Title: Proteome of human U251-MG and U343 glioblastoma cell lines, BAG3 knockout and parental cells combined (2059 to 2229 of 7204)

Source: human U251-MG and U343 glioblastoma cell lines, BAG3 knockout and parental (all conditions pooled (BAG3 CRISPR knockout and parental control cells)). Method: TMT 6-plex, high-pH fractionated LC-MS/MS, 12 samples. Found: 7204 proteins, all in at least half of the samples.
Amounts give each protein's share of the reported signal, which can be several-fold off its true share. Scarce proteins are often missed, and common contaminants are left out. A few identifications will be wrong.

{"Rank": 2059, "Symbol": "TCAF1", "Accession": "Q9Y4C2", "Name": "TRPM8 channel-associated factor 1", "Share (%)": 0.013}
{"Rank": 2060, "Symbol": "QDPR", "Accession": "P09417", "Name": "Dihydropteridine reductase", "Share (%)": 0.013}
{"Rank": 2061, "Symbol": "MAD1L1", "Accession": "Q9Y6D9", "Name": "Mitotic spindle assembly checkpoint protein MAD1", "Share (%)": 0.013}
{"Rank": 2062, "Symbol": "UFC1", "Accession": "Q9Y3C8", "Name": "Ubiquitin-fold modifier-conjugating enzyme 1", "Share (%)": 0.013}
{"Rank": 2063, "Symbol": "ATP13A2", "Accession": "Q9NQ11", "Name": "Polyamine-transporting ATPase 13A2", "Share (%)": 0.013}
{"Rank": 2064, "Symbol": "PPP4R3A", "Accession": "Q6IN85", "Name": "Serine/threonine-protein phosphatase 4 regulatory subunit 3A", "Share (%)": 0.013}
{"Rank": 2065, "Symbol": "SNX9", "Accession": "Q9Y5X1", "Name": "Sorting nexin-9", "Share (%)": 0.013}
{"Rank": 2066, "Symbol": "CSNK1A1", "Accession": "P48729", "Name": "Casein kinase I isoform alpha", "Share (%)": 0.013}
{"Rank": 2067, "Symbol": "PMVK", "Accession": "Q15126", "Name": "Phosphomevalonate kinase", "Share (%)": 0.013}
{"Rank": 2068, "Symbol": "EIF2B2", "Accession": "P49770", "Name": "Translation initiation factor eIF2B subunit beta", "Share (%)": 0.013}
{"Rank": 2069, "Symbol": "GLUL", "Accession": "P15104", "Name": "Glutamine synthetase", "Share (%)": 0.013}
{"Rank": 2070, "Symbol": "KIF23", "Accession": "Q02241", "Name": "Kinesin-like protein KIF23", "Share (%)": 0.013}
{"Rank": 2071, "Symbol": "SEC11A", "Accession": "P67812", "Name": "Signal peptidase complex catalytic subunit SEC11A", "Share (%)": 0.013}
{"Rank": 2072, "Symbol": "LRRFIP1", "Accession": "Q32MZ4", "Name": "Leucine-rich repeat flightless-interacting protein 1", "Share (%)": 0.013}
{"Rank": 2073, "Symbol": "EEF1B2", "Accession": "P24534", "Name": "Elongation factor 1-beta", "Share (%)": 0.013}
{"Rank": 2074, "Symbol": "POGZ", "Accession": "Q7Z3K3", "Name": "Pogo transposable element with ZNF domain", "Share (%)": 0.013}
{"Rank": 2075, "Symbol": "GABPA", "Accession": "Q06546", "Name": "GA-binding protein alpha chain", "Share (%)": 0.013}
{"Rank": 2076, "Symbol": "OS9", "Accession": "Q13438", "Name": "Protein OS-9", "Share (%)": 0.013}
{"Rank": 2077, "Symbol": "MRPS34", "Accession": "P82930", "Name": "Small ribosomal subunit protein mS34", "Share (%)": 0.013}
{"Rank": 2078, "Symbol": "PARG", "Accession": "Q86W56", "Name": "Poly(ADP-ribose) glycohydrolase", "Share (%)": 0.013}
{"Rank": 2079, "Symbol": "PDLIM2", "Accession": "Q96JY6", "Name": "PDZ and LIM domain protein 2", "Share (%)": 0.013}
{"Rank": 2080, "Symbol": "LBR", "Accession": "Q14739", "Name": "Delta(14)-sterol reductase LBR", "Share (%)": 0.013}
{"Rank": 2081, "Symbol": "EPS8", "Accession": "Q12929", "Name": "Epidermal growth factor receptor kinase substrate 8", "Share (%)": 0.013}
{"Rank": 2082, "Symbol": "DHPS", "Accession": "P49366", "Name": "Deoxyhypusine synthase", "Share (%)": 0.013}
{"Rank": 2083, "Symbol": "EIF4A2", "Accession": "Q14240", "Name": "Eukaryotic initiation factor 4A-II", "Share (%)": 0.013}
{"Rank": 2084, "Symbol": "CALB2", "Accession": "P22676", "Name": "Calretinin", "Share (%)": 0.013}
{"Rank": 2085, "Symbol": "RIPK1", "Accession": "Q13546", "Name": "Receptor-interacting serine/threonine-protein kinase 1", "Share (%)": 0.013}
{"Rank": 2086, "Symbol": "PTRHD1", "Accession": "Q6GMV3", "Name": "Putative peptidyl-tRNA hydrolase PTRHD1", "Share (%)": 0.013}
{"Rank": 2087, "Symbol": "UTP11", "Accession": "Q9Y3A2", "Name": "Probable U3 small nucleolar RNA-associated protein 11", "Share (%)": 0.013}
{"Rank": 2088, "Symbol": "SCPEP1", "Accession": "Q9HB40", "Name": "Retinoid-inducible serine carboxypeptidase", "Share (%)": 0.013}
{"Rank": 2089, "Symbol": "ARPC5", "Accession": "O15511", "Name": "Actin-related protein 2/3 complex subunit 5", "Share (%)": 0.013}
{"Rank": 2090, "Symbol": "NIF3L1", "Accession": "Q9GZT8", "Name": "NIF3-like protein 1", "Share (%)": 0.013}
{"Rank": 2091, "Symbol": "GCLC", "Accession": "P48506", "Name": "Glutamate--cysteine ligase catalytic subunit", "Share (%)": 0.013}
{"Rank": 2092, "Symbol": "FNTA", "Accession": "P49354", "Name": "Protein farnesyltransferase/geranylgeranyltransferase type-1 subunit alpha", "Share (%)": 0.012}
{"Rank": 2093, "Symbol": "HSPBP1", "Accession": "Q9NZL4", "Name": "Hsp70-binding protein 1", "Share (%)": 0.012}
{"Rank": 2094, "Symbol": "UBE2L6", "Accession": "O14933", "Name": "Ubiquitin/ISG15-conjugating enzyme E2 L6", "Share (%)": 0.012}
{"Rank": 2095, "Symbol": "CUL2", "Accession": "Q13617", "Name": "Cullin-2", "Share (%)": 0.012}
{"Rank": 2096, "Symbol": "GNB1", "Accession": "P62873", "Name": "Guanine nucleotide-binding protein G(I)/G(S)/G(T) subunit beta-1", "Share (%)": 0.012}
{"Rank": 2097, "Symbol": "PDLIM1", "Accession": "O00151", "Name": "PDZ and LIM domain protein 1", "Share (%)": 0.012}
{"Rank": 2098, "Symbol": "SHCBP1", "Accession": "Q8NEM2", "Name": "SHC SH2 domain-binding protein 1", "Share (%)": 0.012}
{"Rank": 2099, "Symbol": "TUBB6", "Accession": "Q9BUF5", "Name": "Tubulin beta-6 chain", "Share (%)": 0.012}
{"Rank": 2100, "Symbol": "ERBIN", "Accession": "Q96RT1", "Name": "Erbin", "Share (%)": 0.012}
{"Rank": 2101, "Symbol": "ALDH4A1", "Accession": "P30038", "Name": "Delta-1-pyrroline-5-carboxylate dehydrogenase, mitochondrial", "Share (%)": 0.012}
{"Rank": 2102, "Symbol": "SGPL1", "Accession": "O95470", "Name": "Sphingosine-1-phosphate lyase 1", "Share (%)": 0.012}
{"Rank": 2103, "Symbol": "COX7C", "Accession": "P15954", "Name": "Cytochrome c oxidase subunit 7C, mitochondrial", "Share (%)": 0.012}
{"Rank": 2104, "Symbol": "PLK1", "Accession": "P53350", "Name": "Serine/threonine-protein kinase PLK1", "Share (%)": 0.012}
{"Rank": 2105, "Symbol": "SETD7", "Accession": "Q8WTS6", "Name": "Histone-lysine N-methyltransferase SETD7", "Share (%)": 0.012}
{"Rank": 2106, "Symbol": "PIK3R4", "Accession": "Q99570", "Name": "Phosphoinositide 3-kinase regulatory subunit 4", "Share (%)": 0.012}
{"Rank": 2107, "Symbol": "ERI1", "Accession": "Q8IV48", "Name": "3'-5' exoribonuclease 1", "Share (%)": 0.012}
{"Rank": 2108, "Symbol": "TXLNG", "Accession": "Q9NUQ3", "Name": "Gamma-taxilin", "Share (%)": 0.012}
{"Rank": 2109, "Symbol": "SRPRB", "Accession": "Q9Y5M8", "Name": "Signal recognition particle receptor subunit beta", "Share (%)": 0.012}
{"Rank": 2110, "Symbol": "PHKA1", "Accession": "P46020", "Name": "Phosphorylase b kinase regulatory subunit alpha, skeletal muscle isoform", "Share (%)": 0.012}
{"Rank": 2111, "Symbol": "LZIC", "Accession": "Q8WZA0", "Name": "Protein LZIC", "Share (%)": 0.012}
{"Rank": 2112, "Symbol": "CNOT3", "Accession": "O75175", "Name": "CCR4-NOT transcription complex subunit 3", "Share (%)": 0.012}
{"Rank": 2113, "Symbol": "RAB21", "Accession": "Q9UL25", "Name": "Ras-related protein Rab-21", "Share (%)": 0.012}
{"Rank": 2114, "Symbol": "TIMM50", "Accession": "Q3ZCQ8", "Name": "Mitochondrial import inner membrane translocase subunit TIM50", "Share (%)": 0.012}
{"Rank": 2115, "Symbol": "AASDHPPT", "Accession": "Q9NRN7", "Name": "L-aminoadipate-semialdehyde dehydrogenase-phosphopantetheinyl transferase", "Share (%)": 0.012}
{"Rank": 2116, "Symbol": "DPP9", "Accession": "Q86TI2", "Name": "Dipeptidyl peptidase 9", "Share (%)": 0.012}
{"Rank": 2117, "Symbol": "MAGED1", "Accession": "Q9Y5V3", "Name": "Melanoma-associated antigen D1", "Share (%)": 0.012}
{"Rank": 2118, "Symbol": "CASP8", "Accession": "Q14790", "Name": "Caspase-8", "Share (%)": 0.012}
{"Rank": 2119, "Symbol": "PLCB1", "Accession": "Q9NQ66", "Name": "1-phosphatidylinositol 4,5-bisphosphate phosphodiesterase beta-1", "Share (%)": 0.012}
{"Rank": 2120, "Symbol": "NDUFA7", "Accession": "O95182", "Name": "NADH dehydrogenase [ubiquinone] 1 alpha subcomplex subunit 7", "Share (%)": 0.012}
{"Rank": 2121, "Symbol": "ZW10", "Accession": "O43264", "Name": "Centromere/kinetochore protein zw10 homolog", "Share (%)": 0.012}
{"Rank": 2122, "Symbol": "NDUFAF2", "Accession": "Q8N183", "Name": "NADH dehydrogenase [ubiquinone] 1 alpha subcomplex assembly factor 2", "Share (%)": 0.012}
{"Rank": 2123, "Symbol": "RALA", "Accession": "P11233", "Name": "Ras-related protein Ral-A", "Share (%)": 0.012}
{"Rank": 2124, "Symbol": "HIRIP3", "Accession": "Q9BW71", "Name": "HIRA-interacting protein 3", "Share (%)": 0.012}
{"Rank": 2125, "Symbol": "QRICH1", "Accession": "Q2TAL8", "Name": "Transcriptional regulator QRICH1", "Share (%)": 0.012}
{"Rank": 2126, "Symbol": "RELA", "Accession": "Q04206", "Name": "Transcription factor p65", "Share (%)": 0.012}
{"Rank": 2127, "Symbol": "EXOSC8", "Accession": "Q96B26", "Name": "Exosome complex component RRP43", "Share (%)": 0.012}
{"Rank": 2128, "Symbol": "MRPL19", "Accession": "P49406", "Name": "Large ribosomal subunit protein bL19m", "Share (%)": 0.012}
{"Rank": 2129, "Symbol": "SORBS1", "Accession": "Q9BX66", "Name": "Sorbin and SH3 domain-containing protein 1", "Share (%)": 0.012}
{"Rank": 2130, "Symbol": "CGN", "Accession": "Q9P2M7", "Name": "Cingulin", "Share (%)": 0.012}
{"Rank": 2131, "Symbol": "RPA2", "Accession": "P15927", "Name": "Replication protein A 32 kDa subunit", "Share (%)": 0.012}
{"Rank": 2132, "Symbol": "FAH", "Accession": "P16930", "Name": "Fumarylacetoacetase", "Share (%)": 0.012}
{"Rank": 2133, "Symbol": "ATPAF1", "Accession": "Q5TC12", "Name": "ATP synthase mitochondrial F1 complex assembly factor 1", "Share (%)": 0.012}
{"Rank": 2134, "Symbol": "GLUD1", "Accession": "P00367", "Name": "Glutamate dehydrogenase 1, mitochondrial", "Share (%)": 0.012}
{"Rank": 2135, "Symbol": "H1-10", "Accession": "Q92522", "Name": "Histone H1.10", "Share (%)": 0.012}
{"Rank": 2136, "Symbol": "PSME4", "Accession": "Q14997", "Name": "Proteasome activator complex subunit 4", "Share (%)": 0.012}
{"Rank": 2137, "Symbol": "EXT2", "Accession": "Q93063", "Name": "Exostosin-2", "Share (%)": 0.012}
{"Rank": 2138, "Symbol": "PIK3C2A", "Accession": "O00443", "Name": "Phosphatidylinositol 4-phosphate 3-kinase C2 domain-containing subunit alpha", "Share (%)": 0.012}
{"Rank": 2139, "Symbol": "NACA", "Accession": "E9PAV3", "Name": "Nascent polypeptide-associated complex subunit alpha, muscle-specific form", "Share (%)": 0.012}
{"Rank": 2140, "Symbol": "WIZ", "Accession": "O95785", "Name": "Protein Wiz", "Share (%)": 0.012}
{"Rank": 2141, "Symbol": "FAT1", "Accession": "Q14517", "Name": "Protocadherin Fat 1", "Share (%)": 0.012}
{"Rank": 2142, "Symbol": "TRIO", "Accession": "O75962", "Name": "Triple functional domain protein", "Share (%)": 0.012}
{"Rank": 2143, "Symbol": "MED12", "Accession": "Q93074", "Name": "Mediator of RNA polymerase II transcription subunit 12", "Share (%)": 0.012}
{"Rank": 2144, "Symbol": "EIF2D", "Accession": "P41214", "Name": "Eukaryotic translation initiation factor 2D", "Share (%)": 0.012}
{"Rank": 2145, "Symbol": "TNPO2", "Accession": "O14787", "Name": "Transportin-2", "Share (%)": 0.012}
{"Rank": 2146, "Symbol": "CMSS1", "Accession": "Q9BQ75", "Name": "Protein CMSS1", "Share (%)": 0.012}
{"Rank": 2147, "Symbol": "RIC8A", "Accession": "Q9NPQ8", "Name": "Chaperone Ric-8A", "Share (%)": 0.012}
{"Rank": 2148, "Symbol": "RPL7L1", "Accession": "Q6DKI1", "Name": "Ribosomal protein uL30-like", "Share (%)": 0.012}
{"Rank": 2149, "Symbol": "MBOAT7", "Accession": "Q96N66", "Name": "Membrane-bound acylglycerophosphatidylinositol O-acyltransferase MBOAT7", "Share (%)": 0.012}
{"Rank": 2150, "Symbol": "TBC1D9B", "Accession": "Q66K14", "Name": "TBC1 domain family member 9B", "Share (%)": 0.012}
{"Rank": 2151, "Symbol": "NCSTN", "Accession": "Q92542", "Name": "Nicastrin", "Share (%)": 0.012}
{"Rank": 2152, "Symbol": "ZNF326", "Accession": "Q5BKZ1", "Name": "DBIRD complex subunit ZNF326", "Share (%)": 0.012}
{"Rank": 2153, "Symbol": "IVNS1ABP", "Accession": "Q9Y6Y0", "Name": "Influenza virus NS1A-binding protein", "Share (%)": 0.012}
{"Rank": 2154, "Symbol": "SLC1A5", "Accession": "Q15758", "Name": "Neutral amino acid transporter B(0)", "Share (%)": 0.012}
{"Rank": 2155, "Symbol": "WFS1", "Accession": "O76024", "Name": "Wolframin", "Share (%)": 0.012}
{"Rank": 2156, "Symbol": "VPS26A", "Accession": "O75436", "Name": "Vacuolar protein sorting-associated protein 26A", "Share (%)": 0.012}
{"Rank": 2157, "Symbol": "MT-CO2", "Accession": "P00403", "Name": "Cytochrome c oxidase subunit 2", "Share (%)": 0.012}
{"Rank": 2158, "Symbol": "UBE3C", "Accession": "Q15386", "Name": "Ubiquitin-protein ligase E3C", "Share (%)": 0.012}
{"Rank": 2159, "Symbol": "CD44", "Accession": "P16070", "Name": "CD44 antigen", "Share (%)": 0.012}
{"Rank": 2160, "Symbol": "FAM3C", "Accession": "Q92520", "Name": "Protein FAM3C", "Share (%)": 0.012}
{"Rank": 2161, "Symbol": "SRPK2", "Accession": "P78362", "Name": "SRSF protein kinase 2", "Share (%)": 0.012}
{"Rank": 2162, "Symbol": "DYNLRB1", "Accession": "Q9NP97", "Name": "Dynein light chain roadblock-type 1", "Share (%)": 0.012}
{"Rank": 2163, "Symbol": "MRPL53", "Accession": "Q96EL3", "Name": "Large ribosomal subunit protein mL53", "Share (%)": 0.012}
{"Rank": 2164, "Symbol": "ARHGEF12", "Accession": "Q9NZN5", "Name": "Rho guanine nucleotide exchange factor 12", "Share (%)": 0.012}
{"Rank": 2165, "Symbol": "STAT2", "Accession": "P52630", "Name": "Signal transducer and activator of transcription 2", "Share (%)": 0.012}
{"Rank": 2166, "Symbol": "TAF7", "Accession": "Q15545", "Name": "Transcription initiation factor TFIID subunit 7", "Share (%)": 0.012}
{"Rank": 2167, "Symbol": "UBXN4", "Accession": "Q92575", "Name": "UBX domain-containing protein 4", "Share (%)": 0.012}
{"Rank": 2168, "Symbol": "FBXO22", "Accession": "Q8NEZ5", "Name": "F-box only protein 22", "Share (%)": 0.012}
{"Rank": 2169, "Symbol": "WDR46", "Accession": "O15213", "Name": "WD repeat-containing protein 46", "Share (%)": 0.012}
{"Rank": 2170, "Symbol": "LNPEP", "Accession": "Q9UIQ6", "Name": "Leucyl-cystinyl aminopeptidase", "Share (%)": 0.012}
{"Rank": 2171, "Symbol": "ABCB6", "Accession": "Q9NP58", "Name": "ATP-binding cassette sub-family B member 6", "Share (%)": 0.012}
{"Rank": 2172, "Symbol": "TMX3", "Accession": "Q96JJ7", "Name": "Protein disulfide-isomerase TMX3", "Share (%)": 0.012}
{"Rank": 2173, "Symbol": "VPS28", "Accession": "Q9UK41", "Name": "Vacuolar protein sorting-associated protein 28 homolog", "Share (%)": 0.012}
{"Rank": 2174, "Symbol": "WDR5", "Accession": "P61964", "Name": "WD repeat-containing protein 5", "Share (%)": 0.012}
{"Rank": 2175, "Symbol": "DNAJC11", "Accession": "Q9NVH1", "Name": "DnaJ homolog subfamily C member 11", "Share (%)": 0.012}
{"Rank": 2176, "Symbol": "HMGN5", "Accession": "P82970", "Name": "High mobility group nucleosome-binding domain-containing protein 5", "Share (%)": 0.012}
{"Rank": 2177, "Symbol": "SLIRP", "Accession": "Q9GZT3", "Name": "SRA stem-loop-interacting RNA-binding protein, mitochondrial", "Share (%)": 0.012}
{"Rank": 2178, "Symbol": "SCYL2", "Accession": "Q6P3W7", "Name": "SCY1-like protein 2", "Share (%)": 0.012}
{"Rank": 2179, "Symbol": "PGP", "Accession": "A6NDG6", "Name": "Glycerol-3-phosphate phosphatase", "Share (%)": 0.012}
{"Rank": 2180, "Symbol": "COASY", "Accession": "Q13057", "Name": "Bifunctional coenzyme A synthase", "Share (%)": 0.012}
{"Rank": 2181, "Symbol": "EMD", "Accession": "P50402", "Name": "Emerin", "Share (%)": 0.012}
{"Rank": 2182, "Symbol": "DBI", "Accession": "P07108", "Name": "Acyl-CoA-binding protein", "Share (%)": 0.012}
{"Rank": 2183, "Symbol": "RHOA", "Accession": "P61586", "Name": "Transforming protein RhoA", "Share (%)": 0.012}
{"Rank": 2184, "Symbol": "DNMBP", "Accession": "Q6XZF7", "Name": "Dynamin-binding protein", "Share (%)": 0.012}
{"Rank": 2185, "Symbol": "ACADSB", "Accession": "P45954", "Name": "Short/branched chain specific acyl-CoA dehydrogenase, mitochondrial", "Share (%)": 0.012}
{"Rank": 2186, "Symbol": "GOLGA1", "Accession": "Q92805", "Name": "Golgin subfamily A member 1", "Share (%)": 0.012}
{"Rank": 2187, "Symbol": "EPB41L1", "Accession": "Q9H4G0", "Name": "Band 4.1-like protein 1", "Share (%)": 0.012}
{"Rank": 2188, "Symbol": "GPD1L", "Accession": "Q8N335", "Name": "Glycerol-3-phosphate dehydrogenase 1-like protein", "Share (%)": 0.012}
{"Rank": 2189, "Symbol": "EEFSEC", "Accession": "P57772", "Name": "Selenocysteine-specific elongation factor", "Share (%)": 0.012}
{"Rank": 2190, "Symbol": "FHL1", "Accession": "Q13642", "Name": "Four and a half LIM domains protein 1", "Share (%)": 0.012}
{"Rank": 2191, "Symbol": "POLR3A", "Accession": "O14802", "Name": "DNA-directed RNA polymerase III subunit RPC1", "Share (%)": 0.012}
{"Rank": 2192, "Symbol": "TXNDC12", "Accession": "O95881", "Name": "Thioredoxin domain-containing protein 12", "Share (%)": 0.012}
{"Rank": 2193, "Symbol": "ADD1", "Accession": "P35611", "Name": "Alpha-adducin", "Share (%)": 0.012}
{"Rank": 2194, "Symbol": "ATP5MC3/ATP5MC1/ATP5MC2", "Accession": "P48201", "Name": "ATP synthase F(0) complex subunit C3, mitochondrial", "Share (%)": 0.012}
{"Rank": 2195, "Symbol": "MPST", "Accession": "P25325", "Name": "3-mercaptopyruvate sulfurtransferase", "Share (%)": 0.012}
{"Rank": 2196, "Symbol": "CKAP2", "Accession": "Q8WWK9", "Name": "Cytoskeleton-associated protein 2", "Share (%)": 0.012}
{"Rank": 2197, "Symbol": "IL18", "Accession": "Q14116", "Name": "Interleukin-18", "Share (%)": 0.012}
{"Rank": 2198, "Symbol": "RAP1B/RAP1BL", "Accession": "P61224", "Name": "Ras-related protein Rap-1b", "Share (%)": 0.012}
{"Rank": 2199, "Symbol": "VPS4A", "Accession": "Q9UN37", "Name": "Vacuolar protein sorting-associated protein 4A", "Share (%)": 0.012}
{"Rank": 2200, "Symbol": "AFAP1", "Accession": "Q8N556", "Name": "Actin filament-associated protein 1", "Share (%)": 0.012}
{"Rank": 2201, "Symbol": "WDR11", "Accession": "Q9BZH6", "Name": "WD repeat-containing protein 11", "Share (%)": 0.012}
{"Rank": 2202, "Symbol": "ACOT2/ACOT1", "Accession": "P49753", "Name": "Acyl-coenzyme A thioesterase 2, mitochondrial", "Share (%)": 0.012}
{"Rank": 2203, "Symbol": "CHAF1A", "Accession": "Q13111", "Name": "Chromatin assembly factor 1 subunit A", "Share (%)": 0.012}
{"Rank": 2204, "Symbol": "PARP4", "Accession": "Q9UKK3", "Name": "Protein mono-ADP-ribosyltransferase PARP4", "Share (%)": 0.012}
{"Rank": 2205, "Symbol": "RBP1", "Accession": "P09455", "Name": "Retinol-binding protein 1", "Share (%)": 0.012}
{"Rank": 2206, "Symbol": "CHID1", "Accession": "Q9BWS9", "Name": "Chitinase domain-containing protein 1", "Share (%)": 0.012}
{"Rank": 2207, "Symbol": "PIR", "Accession": "O00625", "Name": "Pirin", "Share (%)": 0.012}
{"Rank": 2208, "Symbol": "CDK5RAP2", "Accession": "Q96SN8", "Name": "CDK5 regulatory subunit-associated protein 2", "Share (%)": 0.012}
{"Rank": 2209, "Symbol": "ANKMY2", "Accession": "Q8IV38", "Name": "Ankyrin repeat and MYND domain-containing protein 2", "Share (%)": 0.012}
{"Rank": 2210, "Symbol": "COX6B1", "Accession": "P14854", "Name": "Cytochrome c oxidase subunit 6B1", "Share (%)": 0.012}
{"Rank": 2211, "Symbol": "CAPZA1", "Accession": "P52907", "Name": "F-actin-capping protein subunit alpha-1", "Share (%)": 0.012}
{"Rank": 2212, "Symbol": "YME1L1", "Accession": "Q96TA2", "Name": "ATP-dependent zinc metalloprotease YME1L1", "Share (%)": 0.012}
{"Rank": 2213, "Symbol": "ARMCX3", "Accession": "Q9UH62", "Name": "Armadillo repeat-containing X-linked protein 3", "Share (%)": 0.012}
{"Rank": 2214, "Symbol": "HIP1R", "Accession": "O75146", "Name": "Huntingtin-interacting protein 1-related protein", "Share (%)": 0.012}
{"Rank": 2215, "Symbol": "PLGRKT", "Accession": "Q9HBL7", "Name": "Plasminogen receptor (KT)", "Share (%)": 0.012}
{"Rank": 2216, "Symbol": "THOC3", "Accession": "Q96J01", "Name": "THO complex subunit 3", "Share (%)": 0.012}
{"Rank": 2217, "Symbol": "IPO11", "Accession": "Q9UI26", "Name": "Importin-11", "Share (%)": 0.012}
{"Rank": 2218, "Symbol": "PRCC", "Accession": "Q92733", "Name": "Proline-rich protein PRCC", "Share (%)": 0.012}
{"Rank": 2219, "Symbol": "EEF1A2", "Accession": "Q05639", "Name": "Elongation factor 1-alpha 2", "Share (%)": 0.011}
{"Rank": 2220, "Symbol": "PPP6R3", "Accession": "Q5H9R7", "Name": "Serine/threonine-protein phosphatase 6 regulatory subunit 3", "Share (%)": 0.011}
{"Rank": 2221, "Symbol": "TRMT6", "Accession": "Q9UJA5", "Name": "tRNA (adenine(58)-N(1))-methyltransferase non-catalytic subunit TRM6", "Share (%)": 0.011}
{"Rank": 2222, "Symbol": "ACAP2", "Accession": "Q15057", "Name": "Arf-GAP with coiled-coil, ANK repeat and PH domain-containing protein 2", "Share (%)": 0.011}
{"Rank": 2223, "Symbol": "TEX10", "Accession": "Q9NXF1", "Name": "Testis-expressed protein 10", "Share (%)": 0.011}
{"Rank": 2224, "Symbol": "MGST3", "Accession": "O14880", "Name": "Glutathione S-transferase 3, mitochondrial", "Share (%)": 0.011}
{"Rank": 2225, "Symbol": "EIF2B4", "Accession": "Q9UI10", "Name": "Translation initiation factor eIF2B subunit delta", "Share (%)": 0.011}
{"Rank": 2226, "Symbol": "SEPHS1", "Accession": "P49903", "Name": "Selenide, water dikinase 1", "Share (%)": 0.011}
{"Rank": 2227, "Symbol": "NUP85", "Accession": "Q9BW27", "Name": "Nuclear pore complex protein Nup85", "Share (%)": 0.011}
{"Rank": 2228, "Symbol": "USP19", "Accession": "O94966", "Name": "Ubiquitin carboxyl-terminal hydrolase 19", "Share (%)": 0.011}
{"Rank": 2229, "Symbol": "MED24", "Accession": "O75448", "Name": "Mediator of RNA polymerase II transcription subunit 24", "Share (%)": 0.011}